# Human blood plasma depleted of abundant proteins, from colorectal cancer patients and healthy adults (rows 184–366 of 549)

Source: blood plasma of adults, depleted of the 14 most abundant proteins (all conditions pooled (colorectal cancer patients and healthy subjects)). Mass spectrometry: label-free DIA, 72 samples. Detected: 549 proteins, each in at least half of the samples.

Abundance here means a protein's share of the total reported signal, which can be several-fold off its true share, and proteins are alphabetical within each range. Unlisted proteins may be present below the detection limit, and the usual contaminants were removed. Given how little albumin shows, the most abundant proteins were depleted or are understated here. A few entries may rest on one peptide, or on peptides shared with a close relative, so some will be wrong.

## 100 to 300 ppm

| symbol | protein |
| --- | --- |
| CRP | C-reactive protein |

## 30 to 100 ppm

| symbol | protein name |
| --- | --- |
| ACTA2 | Actin, aortic smooth muscle |
| ACTBL2 | Beta-actin-like protein 2 |
| ALDOA | Fructose-bisphosphate aldolase A |
| ALDOB | Fructose-bisphosphate aldolase B |
| ANG | Angiogenin |
| AOC3 | Amine oxidase [copper-containing] 3 |
| APMAP | Adipocyte plasma membrane-associated protein |
| B2M | Beta-2-microglobulin |
| BST1 | ADP-ribosyl cyclase/cyclic ADP-ribose hydrolase 2 |
| CAT | Catalase |
| CD163 | Scavenger receptor cysteine-rich type 1 protein M130 |
| CDH1 | Cadherin-1 |
| CDH13 | Cadherin-13 |
| CHL1 | Neural cell adhesion molecule L1-like protein |
| COLEC11 | Collectin-11 |
| COMP | Cartilage oligomeric matrix protein |
| CREG2 | Protein CREG2 |
| CRISP3 | Cysteine-rich secretory protein 3 |
| CRTAC1 | Cartilage acidic protein 1 |
| CSF1R | Macrophage colony-stimulating factor 1 receptor |
| CTBS | Di-N-acetylchitobiase |
| DAPK1 | Death-associated protein kinase 1 |
| DBH | Dopamine beta-hydroxylase |
| DPP4 | Dipeptidyl peptidase 4 |
| DSG2 | Desmoglein-2 |
| EFEMP1 | EGF-containing fibulin-like extracellular matrix protein 1 |
| FCGR3B/FCGR3A | Low affinity immunoglobulin gamma Fc region receptor III-B |
| FCN2 | Ficolin-2 |
| FSD1 | Fibronectin type III and SPRY domain-containing protein 1 |
| GAPDH | Glyceraldehyde-3-phosphate dehydrogenase |
| GGH | Gamma-glutamyl hydrolase |
| HBA2 |  |
| HDAC7 | Histone deacetylase 7 |
| HLA-B/HLA-A | HLA class I histocompatibility antigen, B alpha chain |
| HPR | Haptoglobin-related protein |
| HSPA5 | Endoplasmic reticulum chaperone BiP |
| HSPG2 | Basement membrane-specific heparan sulfate proteoglycan core protein |
| ICAM1 | Intercellular adhesion molecule 1 |
| ICAM2 | Intercellular adhesion molecule 2 |
| ICOSLG | ICOS ligand |
| IGF1 | Insulin-like growth factor 1 |
| IGFBP2 | Insulin-like growth factor-binding protein 2 |
| IGFBP4 | Insulin-like growth factor-binding protein 4 |
| IGFBP5 | Insulin-like growth factor-binding protein 5 |
| IGFBP6 | Insulin-like growth factor-binding protein 6 |
| IGHG3 | Immunoglobulin heavy constant gamma 3 |
| IGHG4 | Immunoglobulin heavy constant gamma 4 |
| IGHV3-7 | Immunoglobulin heavy variable 3-7 |
| IGHV6-1 | Immunoglobulin heavy variable 6-1 |
| IGKV2D-28 | Immunoglobulin kappa variable 2D-28 |
| IGKV3D-11/IGKV3-11 | Immunoglobulin kappa variable 3D-11 |
| IGKV3D-20/IGKV3-20 | Immunoglobulin kappa variable 3D-20 |
| IGKV4-1 | Immunoglobulin kappa variable 4-1 |
| IGLV1-47 | Immunoglobulin lambda variable 1-47 |
| IKZF5 | Zinc finger protein Pegasus |
| IL1RAP | Interleukin-1 receptor accessory protein |
| JCHAIN | Immunoglobulin J chain |
| LATS2 | Serine/threonine-protein kinase LATS2 |
| LCP1 | Plastin-2 |
| LDHA/LDHB | L-lactate dehydrogenase A chain |
| LTF | Lactotransferrin |
| LYVE1 | Lymphatic vessel endothelial hyaluronic acid receptor 1 |
| MAN1A1 | Mannosyl-oligosaccharide 1,2-alpha-mannosidase IA |
| MCAM | Cell surface glycoprotein MUC18 |
| MINPP1 | Multiple inositol polyphosphate phosphatase 1 |
| MMP2 | 72 kDa type IV collagenase |
| NCAM1 | Neural cell adhesion molecule 1 |
| NOS1 | Nitric oxide synthase 1 |
| NRP1 | Neuropilin-1 |
| OAF | Out at first protein homolog |
| OLFM1 | Noelin |
| PCOLCE | Procollagen C-endopeptidase enhancer 1 |
| PCYOX1 | Prenylcysteine oxidase 1 |
| PEPD | Xaa-Pro dipeptidase |
| PFN1 | Profilin-1 |
| PPIA | Peptidyl-prolyl cis-trans isomerase A |
| PRDX2 | Peroxiredoxin-2 |
| PRG2 | Bone marrow proteoglycan |
| PROCR | Endothelial protein C receptor |
| PSAP | Prosaposin |
| PTPRG | Receptor-type tyrosine-protein phosphatase gamma |
| PVR | Poliovirus receptor |
| RNASE1 | Ribonuclease pancreatic |
| S100A9 | Protein S100-A9 |
| SLC12A5 | Solute carrier family 12 member 5 |
| SOD3 | Extracellular superoxide dismutase [Cu-Zn] |
| SPATA22 | Spermatogenesis-associated protein 22 |
| SRGN | Serglycin |
| TGFBI | Transforming growth factor-beta-induced protein ig-h3 |
| TNXB/TNXA | Tenascin-X |
| USP49 | Ubiquitin carboxyl-terminal hydrolase 49 |
| VCAM1 | Vascular cell adhesion protein 1 |
| VNN1 | Pantetheinase |
| YWHAQ/SFN/YWHAG/… | 14-3-3 protein theta |

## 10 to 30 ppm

| gene | description |
| --- | --- |
| ABI3BP | Target of Nesh-SH3 |
| ACAN | Aggrecan core protein |
| ADAMTS13 | A disintegrin and metalloproteinase with thrombospondin motifs 13 |
| ADAMTSL4 | ADAMTS-like protein 4 |
| ADGRF5 | Adhesion G protein-coupled receptor F5 |
| ALCAM | CD166 antigen |
| ANGPTL3 | Angiopoietin-related protein 3 |
| ANPEP | Aminopeptidase N |
| AXL | Tyrosine-protein kinase receptor UFO |
| B3GNT2 | N-acetyllactosaminide beta-1,3-N-acetylglucosaminyltransferase 2 |
| BLMH | Bleomycin hydrolase |
| BLVRB | Flavin reductase (NADPH) |
| CA2 | Carbonic anhydrase 2 |
| CACNA2D1 | Voltage-dependent calcium channel subunit alpha-2/delta-1 |
| CADM1 | Cell adhesion molecule 1 |
| CALR | Calreticulin |
| CD93 | Complement component C1q receptor |
| CETP | Cholesteryl ester transfer protein |
| CFL1 | Cofilin-1 |
| CNTN1 | Contactin-1 |
| COL18A1 | Collagen alpha-1(XVIII) chain |
| COL6A3 | Collagen alpha-3(VI) chain |
| COLEC10 | Collectin-10 |
| CTSB | Cathepsin B |
| CTSD | Cathepsin D |
| CTSS | Cathepsin S |
| CWC22 | Pre-mRNA-splicing factor CWC22 homolog |
| DKK3 | Dickkopf-related protein 3 |
| EIF3G | Eukaryotic translation initiation factor 3 subunit G |
| ENG | Endoglin |
| ENPP2 | Autotaxin |
| FAM184A | Protein FAM184A |
| FCGR2A | Low affinity immunoglobulin gamma Fc region receptor II-a |
| FLNA | Filamin-A |
| FLNC | Filamin-C |
| FLT4 | Vascular endothelial growth factor receptor 3 |
| FUCA2 | Plasma alpha-L-fucosidase |
| GLIPR2 | Golgi-associated plant pathogenesis-related protein 1 |
| GNPTG | N-acetylglucosamine-1-phosphotransferase subunit gamma |
| GP5 | Platelet glycoprotein V |
| GPNMB | Transmembrane glycoprotein NMB |
| GSR | Glutathione reductase, mitochondrial |
| GSTO1 | Glutathione S-transferase omega-1 |
| HBA1 | Hemoglobin subunit alpha |
| HLA-A | HLA class I histocompatibility antigen, A alpha chain |
| HSP90B1 | Endoplasmin |
| HYOU1 | Hypoxia up-regulated protein 1 |
| IGHV1OR15-1 | Immunoglobulin heavy variable 1/OR15-1 (non-functional) |
| IGHV3-23 | Immunoglobulin heavy variable 3-23 |
| IGHV3-49 | Immunoglobulin heavy variable 3-49 |
| IGHV3OR16-12 | Immunoglobulin heavy variable 3/OR16-12 (non-functional) |
| IGHV4-61/IGHV4-39/IGHV4-59/… | Immunoglobulin heavy variable 4-61 |
| IGKV1-6 | Immunoglobulin kappa variable 1-6 |
| IGKV2D-24/IGKV2-24 | Probable non-functional immunoglobulin kappa variable 2D-24 |
| INHBC | Inhibin beta C chain |
| KCNN2 | Potassium calcium-activated channel subfamily N member 2 |
| LCN2 | Neutrophil gelatinase-associated lipocalin |
| LECT2 | Leukocyte cell-derived chemotaxin-2 |
| LILRA3 | Leukocyte immunoglobulin-like receptor subfamily A member 3 |
| LRP1 | Prolow-density lipoprotein receptor-related protein 1 |
| MARCO | Macrophage receptor MARCO |
| MENT | Protein MENT |
| MGP | Matrix Gla protein |
| MMRN2 | Multimerin-2 |
| MPO | Myeloperoxidase |
| MYOM2 | Myomesin-2 |
| NAGLU | Alpha-N-acetylglucosaminidase |
| PCSK9 | Proprotein convertase subtilisin/kexin type 9 |
| PKM | Pyruvate kinase PKM |
| PLA2G7 | Platelet-activating factor acetylhydrolase |
| PLXDC2 | Plexin domain-containing protein 2 |
| PODXL | Podocalyxin |
| PTPRJ | Receptor-type tyrosine-protein phosphatase eta |
| RARRES2 | Retinoic acid receptor responder protein 2 |
| REG1A/REG1B | Lithostathine-1-alpha |
| RNASE4 | Ribonuclease 4 |
| SELP | P-selectin |
| SPARC | SPARC |
| SPARCL1 | SPARC-like protein 1 |
| SPP2 | Secreted phosphoprotein 24 |
| SSC5D | Soluble scavenger receptor cysteine-rich domain-containing protein SSC5D |
| TAGLN2 | Transgelin-2 |
| TFPI | Tissue factor pathway inhibitor |
| TIMP1 | Metalloproteinase inhibitor 1 |
| TLN1 | Talin-1 |
| TNC | Tenascin |
| TPM3/TPM1/TPM4 | Tropomyosin alpha-3 chain |
| UMOD | Uromodulin |